Title: Sus scrofa ISCA2 – Iron-sulfur cluster assembly 2

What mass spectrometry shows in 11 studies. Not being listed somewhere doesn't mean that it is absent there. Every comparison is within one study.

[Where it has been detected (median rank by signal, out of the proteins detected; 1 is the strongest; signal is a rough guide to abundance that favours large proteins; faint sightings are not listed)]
- heart left ventricle [no. 1100 of 3500 (1 study)]
- left ventricle [no. 1500 of 5000 (1 study)]
- right ventricle [no. 1500 of 5000 (1 study)]
- left atrium [no. 1600 of 5200 (1 study)]
- right atrium [no. 1900 of 5200 (1 study)]
- pancreas [no. 2400 of 6500 (2 studies, 1700 to 3100)]
- skeletal muscle [no. 1700 of 3000 (1 study)]
- liver [no. 2600 of 5600 (1 study)]
- longissimus dorsi muscle [no. 2500 of 5100 (1 study)]
- cerebral cortex [no. 2400 of 4600 (1 study)]
- pancreatic ductal organoids [no. 3700 of 8300 (1 study)]
- caudate nucleus [no. 3000 of 5100 (1 study)]
- lung [no. 3800 of 6100 (1 study)]
- anterior pituitary cells [no. 4200 of 6400 (1 study)]

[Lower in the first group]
- longissimus dorsi muscle of small-body Lijiang pigs | 6 months vs 0 months old, small-body Lijiang pigs | 1.8× (n=3)